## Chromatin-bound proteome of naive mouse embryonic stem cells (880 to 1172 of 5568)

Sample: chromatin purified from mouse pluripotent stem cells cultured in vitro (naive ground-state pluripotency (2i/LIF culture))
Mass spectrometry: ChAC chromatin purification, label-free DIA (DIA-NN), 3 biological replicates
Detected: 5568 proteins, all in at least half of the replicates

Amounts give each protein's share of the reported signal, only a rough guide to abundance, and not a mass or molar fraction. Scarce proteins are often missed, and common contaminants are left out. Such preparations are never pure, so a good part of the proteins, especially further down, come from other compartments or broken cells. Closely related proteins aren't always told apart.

rank	gene	name	amount (ppm)
880	Sec22b	Vesicle-trafficking protein SEC22b	51
881	Macf1	Microtubule-actin cross-linking factor 1, isoforms 1/2/3/4	51
882	Ice1	Little elongation complex subunit 1	51
883	Ccdc86	Coiled-coil domain-containing protein 86	51
884	Aldh2	Aldehyde dehydrogenase, mitochondrial	51
885	Mthfd1	C-1-tetrahydrofolate synthase, cytoplasmic	51
886	Vdac2	Non-selective voltage-gated ion channel VDAC2	51
887	Cdk1	Cyclin-dependent kinase 1	51
888	Magt1	Dolichyl-diphosphooligosaccharide--protein glycosyltransferase subunit MAGT1	50
889	Ctr9	RNA polymerase-associated protein CTR9 homolog	50
890	Cep131	Centrosomal protein of 131 kDa	50
891	Fubp1	Far upstream element-binding protein 1	50
892	Tp53bp1	TP53-binding protein 1	50
893	Prdm2	PR domain-containing 2, with ZNF domain	50
894	Dhx35	RNA helicase	50
895	Ccdc61	Centrosomal protein CCDC61	50
896	Rcor2	REST corepressor 2	50
897	Csnk1a1	Casein kinase I isoform alpha	50
898	Tjp2	Tight junction protein 2	50
899	Etl4	Enhancer trap locus 4	50
900	Nipbl	Nipped-B-like protein	50
901	Snrnp27	U4/U6.U5 small nuclear ribonucleoprotein 27 kDa protein	50
902	Nkrf	NF-kappa-B-repressing factor	50
903	Ddx42	ATP-dependent RNA helicase DDX42	50
904	Calm3	Calmodulin-3	50
905	Mcm4	DNA replication licensing factor MCM4	50
906	Dnajc13	DnaJ heat shock protein family (Hsp40) member C13	49
907	Ppib	Peptidyl-prolyl cis-trans isomerase B	49
908	Immt	MICOS complex subunit Mic60	49
909	Dmap1	DNA methyltransferase 1-associated protein 1	49
910	Morf4l1	Mortality factor 4-like protein 1	49
911	Odf2	Outer dense fiber protein 2	49
912	Kdm5b	Lysine-specific demethylase 5B	49
913	Ina	Alpha-internexin	49
914	Cnot1	CCR4-NOT transcription complex subunit 1	49
915	Lig1	DNA ligase 1	49
916	Mis18bp1	Mis18-binding protein 1	49
917	Rps12	Small ribosomal subunit protein eS12	48
918	Ankle2	Ankyrin repeat and LEM domain-containing protein 2	48
919	Pou5f1	POU domain, class 5, transcription factor 1	48
920	Preb	Guanine nucleotide-exchange factor SEC12	48
921	Utp23	rRNA-processing protein UTP23 homolog	48
922	L3mbtl2	Lethal(3)malignant brain tumor-like protein 2	48
923	Lsm8	U6 snRNA-associated Sm-like protein LSm8	48
924	Hsd17b12	Very-long-chain 3-oxoacyl-CoA reductase	48
925	Bub3	Mitotic checkpoint protein BUB3	48
926	Smarcd2	SWI/SNF-related matrix-associated actin-dependent regulator of chromatin subfamily D member 2	48
927	Snrpc	U1 small nuclear ribonucleoprotein C	47
928	Emd	Emerin	47
929	Vcp	Transitional endoplasmic reticulum ATPase	47
930	Utp25	U3 small nucleolar RNA-associated protein 25 homolog	47
931	Arid3b	AT-rich interactive domain-containing protein 3B	47
932	Znf106	Zinc finger protein 106	47
933	Prrc2a	Protein PRRC2A	47
934	Ercc3	General transcription and DNA repair factor IIH helicase/translocase subunit XPB	47
935	Cct7	T-complex protein 1 subunit eta	47
936	Dnm2	Dynamin-2	47
937	Rrp36	Ribosomal RNA processing protein 36 homolog	47
938	Klf5	Krueppel-like factor 5	47
939	Cnn3	Calponin-3	46
940	Cdc73	Parafibromin	46
941	Sntb2	Beta-2-syntrophin	46
942	Ppp1r10	Serine/threonine-protein phosphatase 1 regulatory subunit 10	46
943	Abcf2	ATP-binding cassette sub-family F member 2	46
944	Glg1	Golgi apparatus protein 1	46
945	Nsun5	28S rRNA (cytosine-C(5))-methyltransferase	46
946	Etf1	Eukaryotic peptide chain release factor subunit 1	46
947	Ehmt2	Histone-lysine N-methyltransferase EHMT2	46
948	Lrpprc	Leucine-rich PPR motif-containing protein, mitochondrial	46
949	Tcea3	Transcription elongation factor A protein 3	46
950	Cep55	Centrosomal protein of 55 kDa	46
951	Zdbf2	DBF4-type zinc finger-containing protein 2 homolog	46
952	Kras	GTPase KRas	45
953	Ywhag	14-3-3 protein gamma	45
954	Pum1	Pumilio homolog 1	45
955	Pdia3	Protein disulfide-isomerase A3	45
956	Creb1	Cyclic AMP-responsive element-binding protein 1	45
957	Seh1l	Nucleoporin SEH1	45
958	Mdn1	Midasin	45
959	Ep400	E1A-binding protein p400	45
960	Msi2	RNA-binding protein Musashi homolog 2	45
961	Dcakd	Dephospho-CoA kinase domain-containing protein	45
962	Myl6	Myosin light polypeptide 6	45
963	Kif20b	Kinesin-like protein KIF20B	44
964	Mecp2	Methyl-CpG-binding protein 2	44
965	Myh10	Myosin-10	44
966	Sec13	Protein SEC13 homolog	44
967	Cirbp	Cold-inducible RNA-binding protein	44
968	Slk	STE20-like serine/threonine-protein kinase	44
969	Tcp1	T-complex protein 1 subunit alpha	44
970	Slc3a2	Amino acid transporter heavy chain SLC3A2	44
971	Ints4	Integrator complex subunit 4	44
972	Q9D937	Uncharacterized protein C11orf98 homolog	44
973	Gpatch1	G patch domain-containing protein 1	44
974	Hdgfl2	Hepatoma-derived growth factor-related protein 2	44
975	Kdm1a	Lysine-specific histone demethylase 1A	43
976	Cept1	Choline/ethanolaminephosphotransferase 1	43
977	Virma	Protein virilizer homolog	43
978	Ube2i	SUMO-conjugating enzyme UBC9	43
979	Banf1	Barrier-to-autointegration factor	43
980	Actr3	Actin-related protein 3	43
981	Znf593	Zinc finger protein 593	43
982	Bud13	BUD13 homolog	43
983	Snrpe	Small nuclear ribonucleoprotein E	43
984	Zfp850	Zinc finger protein 850	43
985	Tnpo1	Transportin-1	43
986	Setbp1	SET-binding protein	42
987	Ddx19a	ATP-dependent RNA helicase DDX19A	42
988	Rprd2	Regulation of nuclear pre-mRNA domain-containing protein 2	42
989	Atm	Serine-protein kinase ATM	42
990	3110082I17Rik	RIKEN cDNA 3110082I17 gene	42
991	Phf14	PHD finger protein 14	42
992	Rtcb	RNA-splicing ligase RtcB homolog	42
993	Atp13a1	Endoplasmic reticulum transmembrane helix translocase	42
994	Chd2	Chromodomain-helicase-DNA-binding protein 2	42
995	Maz	Myc-associated zinc finger protein	42
996	Elp3	Elongator complex protein 3	42
997	Amt	Aminomethyltransferase, mitochondrial	42
998	Cenpt	Centromere protein T	42
999	Ass1	Argininosuccinate synthase	42
1000	Rbbp5	Retinoblastoma-binding protein 5	42
1001	Ints6	Integrator complex subunit 6	42
1002	Sec16a	Protein transport protein Sec16A	41
1003	Ybx3	Y-box-binding protein 3	41
1004	Tufm	Elongation factor Tu, mitochondrial	41
1005	Ccdc59	Thyroid transcription factor 1-associated protein 26	41
1006	RTRAF	RNA transcription, translation and transport factor protein	41
1007	Frg1	Protein FRG1	41
1008	Tmem43	Transmembrane protein 43	41
1009	Slc25a4	ADP/ATP translocase 1	41
1010	Vapb	Vesicle-associated membrane protein-associated protein B	41
1011	Ap2m1	AP-2 complex subunit mu	41
1012	Acadm	Medium-chain specific acyl-CoA dehydrogenase, mitochondrial	41
1013	Ndc1	Nucleoporin NDC1	41
1014	Cenpu	Centromere protein U	41
1015	Rab7a	Ras-related protein Rab-7a	41
1016	Pycr2	Pyrroline-5-carboxylate reductase 2	41
1017	Far1	Fatty acyl-CoA reductase 1	41
1018	H2bc3	Histone H2B type 1-B	41
1019	Cad	Multifunctional protein CAD	41
1020	Nufip2	FMR1-interacting protein NUFIP2	40
1021	Snrpa	U1 small nuclear ribonucleoprotein A	40
1022	Ddx31	ATP-dependent DNA helicase DDX31	40
1023	Prrc2c	Protein PRRC2C	40
1024	Exosc5	Exosome complex component RRP46	40
1025	Nup42	Nucleoporin NUP42	40
1026	Lman2	Vesicular integral-membrane protein VIP36	39
1027	Psmd14	26S proteasome non-ATPase regulatory subunit 14	39
1028	Tomm70	Mitochondrial import receptor subunit TOM70	39
1029	Phc1	Polyhomeotic-like protein 1	39
1030	Map4	Microtubule-associated protein 4	39
1031	Kat14	Cysteine-rich protein 2-binding protein	39
1032	Cfl1	Cofilin-1	39
1033	Exosc6	Exosome complex component MTR3	39
1034	Fscn1	Fascin	39
1035	Gtf2i	General transcription factor II-I	39
1036	Rbfox2	RNA binding protein fox-1 homolog 2	39
1037	Nap1l1	Nucleosome assembly protein 1-like 1	39
1038	Gatad2b	Transcriptional repressor p66-beta	39
1039	Vps72	Vacuolar protein sorting-associated protein 72 homolog	38
1040	Erlin2	Erlin-2	38
1041	Gtf3c4	General transcription factor 3C polypeptide 4	38
1042	Dst	Dystonin	38
1043	Afdn	Afadin	38
1044	Nanog	Homeobox protein NANOG	38
1045	Irf2bp1	Interferon regulatory factor 2-binding protein 1	38
1046	Arid5b	AT-rich interactive domain-containing protein 5B	38
1047	Men1	Menin	38
1048	Spen	Msx2-interacting protein	38
1049	Ncapg	Non-SMC condensin I complex, subunit G	38
1050	Ddx20	Probable ATP-dependent RNA helicase DDX20	38
1051	Pdhb	Pyruvate dehydrogenase E1 component subunit beta, mitochondrial	38
1052	Lars1	Leucine--tRNA ligase, cytoplasmic	38
1053	Ccdc77	Coiled-coil domain-containing protein 77	38
1054	Tubg1	Tubulin gamma-1 chain	38
1055	Ppp2ca	Serine/threonine-protein phosphatase 2A catalytic subunit alpha isoform	38
1056	Atad5	ATPase family AAA domain-containing protein 5	38
1057	Hnrnpll	Heterogeneous nuclear ribonucleoprotein L-like	38
1058	Sap130	Histone deacetylase complex subunit SAP130	38
1059	Usp7	Ubiquitin carboxyl-terminal hydrolase 7	38
1060	Arid2	AT-rich interactive domain-containing protein 2	37
1061	Ap2a1	AP-2 complex subunit alpha-1	37
1062	Polr1h	DNA-directed RNA polymerase I subunit RPA12	37
1063	Sumo2	Small ubiquitin-related modifier 2	37
1064	Dcp1a	mRNA-decapping enzyme 1A	37
1065	Hdac2	Histone deacetylase 2	37
1066	Ywhae	14-3-3 protein epsilon	37
1067	Cdh1	Cadherin-1	37
1068	Pgk1	Phosphoglycerate kinase 1	37
1069	Pkp4	Plakophilin-4	37
1070	Copa	Coatomer subunit alpha	37
1071	Esco2	N-acetyltransferase ESCO2	37
1072	Etfa	Electron transfer flavoprotein subunit alpha, mitochondrial	37
1073	Tbc1d31	TBC1 domain family member 31	37
1074	Etfb	Electron transfer flavoprotein subunit beta	36
1075	Eif3b	Eukaryotic translation initiation factor 3 subunit B	36
1076	Iqgap1	Ras GTPase-activating-like protein IQGAP1	36
1077	Fat1	FAT atypical cadherin 1	36
1078	Dhcr7	7-dehydrocholesterol reductase	36
1079	Klf4	Krueppel-like factor 4	36
1080	Suv39h2	Histone-lysine N-methyltransferase SUV39H2	36
1081	Baz2b	Bromodomain adjacent to zinc finger domain protein 2B	36
1082	Fxr2	RNA-binding protein FXR2	36
1083	Atp1a1	Sodium/potassium-transporting ATPase subunit alpha-1	36
1084	Mtarc2	Mitochondrial amidoxime reducing component 2	36
1085	Pcna	Proliferating cell nuclear antigen	36
1086	Kpna3	Importin subunit alpha-4	36
1087	Rreb1	Ras-responsive element-binding protein 1	36
1088	Zfp292	Zinc finger protein 292	36
1089	Ttf1	Transcription termination factor 1	36
1090	Plk1	Serine/threonine-protein kinase PLK1	36
1091	Stag2	Cohesin subunit SA-2	35
1092	Rpp38	Ribonuclease P protein subunit p38	35
1093	Sap30	Histone deacetylase complex subunit SAP30	35
1094	Cenpq	Centromere protein Q	35
1095	Gtf3c3	General transcription factor IIIC, polypeptide 3	35
1096	Yy1	Transcriptional repressor protein YY1	35
1097	Crocc	Rootletin	35
1098	Bzw1	eIF5-mimic protein 2	35
1099	Rbm45	RNA-binding protein 45	35
1100	Terf2	Telomeric repeat-binding factor 2	35
1101	Yeats2	YEATS domain-containing protein 2	35
1102	Ppwd1	Peptidylprolyl isomerase domain and WD repeat-containing protein 1	35
1103	Csnk1e	Casein kinase I isoform epsilon	35
1104	Arl6ip6	ADP-ribosylation factor-like protein 6-interacting protein 6	35
1105	Ints12	Integrator complex subunit 12	35
1106	Dhx8	ATP-dependent RNA helicase DHX8	34
1107	Polr1f	DNA-directed RNA polymerase I subunit RPA43	34
1108	Fkbp8	Peptidyl-prolyl cis-trans isomerase FKBP8	34
1109	Cand1	Cullin-associated NEDD8-dissociated protein 1	34
1110	Suds3	Sin3 histone deacetylase corepressor complex component SDS3	34
1111	Eif3d	Eukaryotic translation initiation factor 3 subunit D	34
1112	Supt4h1a/Supt4h1b	Transcription elongation factor SPT4-A	34
1113	Bud31	Protein BUD31 homolog	34
1114	Ccdc47	PAT complex subunit CCDC47	34
1115	C1d	Nuclear nucleic acid-binding protein C1D	34
1116	Tinf2	TERF1-interacting nuclear factor 2	34
1117	Ubap2	Ubiquitin-associated protein 2	34
1118	Pwwp3a	PWWP domain-containing DNA repair factor 3A	34
1119	Tmco1	Calcium load-activated calcium channel	34
1120	Cenpb	Major centromere autoantigen B	34
1121	Uba1	Ubiquitin-like modifier-activating enzyme 1	34
1122	Slc2a3	Solute carrier family 2, facilitated glucose transporter member 3	34
1123	Ercc4	DNA repair endonuclease XPF	34
1124	Dnajb6	DnaJ homolog subfamily B member 6	33
1125	Ints9	Integrator complex subunit 9	33
1126	Tsr1	Pre-rRNA-processing protein TSR1 homolog	33
1127	Znf48	Zinc finger protein 48	33
1128	Lsm7	U6 snRNA-associated Sm-like protein LSm7	33
1129	Luzp1	Leucine zipper protein 1	33
1130	Cdk11b	Cyclin-dependent kinase 11B	33
1131	Dnmt3l	DNA (cytosine-5)-methyltransferase 3-like	33
1132	Srpra	Signal recognition particle receptor subunit alpha	33
1133	Polr1c	DNA-directed RNA polymerases I and III subunit RPAC1	33
1134	Srp54	Signal recognition particle subunit SRP54	33
1135	Znf326	DBIRD complex subunit ZNF326	33
1136	Dnajc9	DnaJ homolog subfamily C member 9	33
1137	Scaf8	SR-related and CTD-associated factor 8	33
1138	Naa40	N-alpha-acetyltransferase 40	33
1139	Exosc9	Exosome complex component RRP45	33
1140	Snrpf	Small nuclear ribonucleoprotein F	33
1141	Mbd3	Methyl-CpG-binding domain protein 3	33
1142	Sun2	SUN domain-containing protein 2	33
1143	Zc3hav1	Zinc finger CCCH-type antiviral protein 1	33
1144	Ins1	Insulin-1	33
1145	Cep164	Centrosomal protein of 164 kDa	33
1146	Trim24	Transcription intermediary factor 1-alpha	33
1147	Ncbp1	Nuclear cap-binding protein subunit 1	33
1148	Rsrc1	Serine/Arginine-related protein 53	33
1149	Sra1	Steroid receptor RNA activator 1	33
1150	Ncapd3	Condensin-2 complex subunit D3	33
1151	Ino80	Chromatin-remodeling ATPase INO80	33
1152	Nmt1	Glycylpeptide N-tetradecanoyltransferase 1	33
1153	Nom1	Nucleolar MIF4G domain-containing protein 1	32
1154	Faf2	FAS-associated factor 2	32
1155	Nfrkb	Nuclear factor related to kappa-B-binding protein	32
1156	Aldh1l1	Cytosolic 10-formyltetrahydrofolate dehydrogenase	32
1157	Kank2	KN motif and ankyrin repeat domain-containing protein 2	32
1158	Trim27	Zinc finger protein RFP	32
1159	Sgo2a	Shugoshin 2A	32
1160	Septin11	Septin-11	32
1161	Mars1	Methionine--tRNA ligase, cytoplasmic	32
1162	Gtf3c1	General transcription factor 3C polypeptide 1	32
1163	Arid1b	AT-rich interactive domain-containing protein 1B	32
1164	Myof	Myoferlin	32
1165	Cmas	N-acylneuraminate cytidylyltransferase	32
1166	Enah	Protein enabled homolog	32
1167	Nob1	RNA-binding protein NOB1	32
1168	Tial1	Nucleolysin TIAR	32
1169	Adar	Double-stranded RNA-specific adenosine deaminase	32
1170	Gnb1	Guanine nucleotide-binding protein G(I)/G(S)/G(T) subunit beta-1	32
1171	Cep290	Centrosomal protein of 290 kDa	32
1172	Nhsl1	NHS-like protein 1	31